Sus scrofa DIDO1 (Death inducer-obliterator 1) [A0A287AIF6]

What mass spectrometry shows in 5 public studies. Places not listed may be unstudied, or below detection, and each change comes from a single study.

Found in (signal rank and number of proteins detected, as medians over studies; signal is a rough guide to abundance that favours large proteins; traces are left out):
- ileum; no. 1600 of 3300 (1 study)
- pancreas; no. 3100 of 6500 (2 studies, 2800 to 3400)
- jejunum; no. 2300 of 3500 (1 study)
- pancreatic ductal organoids; no. 3700 of 8300 (1 study)
- endometrium; no. 3200 of 5100 (1 study)